**ATP6AP1, ATPase H+ transporting accessory protein 1 in Macaca mulatta**

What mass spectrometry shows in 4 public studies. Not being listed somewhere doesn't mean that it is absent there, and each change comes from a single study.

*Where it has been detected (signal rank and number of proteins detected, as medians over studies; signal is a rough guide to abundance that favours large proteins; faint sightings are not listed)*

• supramarginal gyrus	no. 400 of 6200 (1 study)
• superior temporal gyrus	no. 440 of 6000 (1 study)
• frontal pole	no. 450 of 6000 (1 study)
• hippocampus	no. 520 of 5800 (1 study)
• cerebrospinal fluid	no. 200 of 750 (1 study)
• pituitary gland	no. 730 of 7200 (1 study)
• hypothalamus	no. 1000 of 6100 (1 study)
• kidney	no. 1500 of 5900 (1 study)
• seminal plasma	no. 970 of 1600 (1 study)
• adrenal gland	no. 2700 of 7100 (1 study)
• aortic arch	no. 2600 of 4800 (1 study)
• pancreas	no. 2800 of 5300 (1 study)
• stomach	no. 4100 of 6600 (1 study)
• lung	no. 4100 of 6200 (1 study)

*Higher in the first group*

• gestation day 110 vs day 85, in albumin-depleted amniotic fluid from pregnant rhesus macaques: 1.5-fold (n=7)
• gestation day 135 vs day 85, in albumin-depleted amniotic fluid from pregnant rhesus macaques: 1.5-fold (n=7)